# SMARCB1 interaction partners in etoposide-treated human MCF10A breast epithelial cells

FLAG-tagged SMARCB1 was expressed in MCF10A cells, a non-tumorigenic human breast epithelial line. The cells were treated with etoposide, a topoisomerase II poison that causes DNA double-strand breaks. The bait and its partners were then purified on anti-FLAG beads and compared with anti-FLAG purifications from cells without a tagged bait. SMARCB1 is a core subunit of the SWI/SNF (BAF) chromatin-remodelling complex.

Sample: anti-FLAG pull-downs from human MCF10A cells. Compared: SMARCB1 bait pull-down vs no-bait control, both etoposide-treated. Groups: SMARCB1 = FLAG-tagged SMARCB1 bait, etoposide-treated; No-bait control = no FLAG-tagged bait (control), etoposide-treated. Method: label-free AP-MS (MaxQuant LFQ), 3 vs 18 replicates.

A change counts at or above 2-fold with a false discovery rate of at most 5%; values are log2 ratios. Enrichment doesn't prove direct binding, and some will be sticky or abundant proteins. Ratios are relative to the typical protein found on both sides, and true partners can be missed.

Of 742 proteins tested, 10 were enriched.

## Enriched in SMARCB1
- SMARCC1 – SWI/SNF complex subunit SMARCC1 [Q92922]; +9.8, 3/3 agree
- SMARCA4 – SWI/SNF-related matrix-associated actin-dependent regulator of chromatin subfamily A member 4 [P51532]; +7.8, 3/3 agree
- SMARCC2 – SWI/SNF complex subunit SMARCC2 [Q8TAQ2]; +6.4, 3/3 agree
- ARID1A – AT-rich interactive domain-containing protein 1A [O14497]; +5.9, 3/3 agree
- ACTL6A – Actin-like protein 6A [O96019]; +4.9, 3/3 agree
- RBMX – RNA-binding motif protein, X chromosome [P38159]; +2.4, 3/3 agree

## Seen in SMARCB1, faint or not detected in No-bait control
- SMARCB1 – SWI/SNF-related matrix-associated actin-dependent regulator of chromatin subfamily B member 1 [Q12824]; 3/3 replicates
- SMARCA2 – SWI/SNF-related matrix-associated actin-dependent regulator of chromatin subfamily A member 2 [P51531]; 3/3 replicates
- SS18 – Protein SSXT [Q15532]; 3/3 replicates
- ARID1B – AT-rich interactive domain-containing protein 1B [Q8NFD5]; 3/3 replicates

The enriched proteins are almost all SWI/SNF subunits, including both ATPases SMARCA4 and SMARCA2, the scaffolds SMARCC1 and SMARCC2, ACTL6A, SS18, and the mutually exclusive ARID1A and ARID1B. This indicates that the tagged SMARCB1 is incorporated into intact BAF complexes.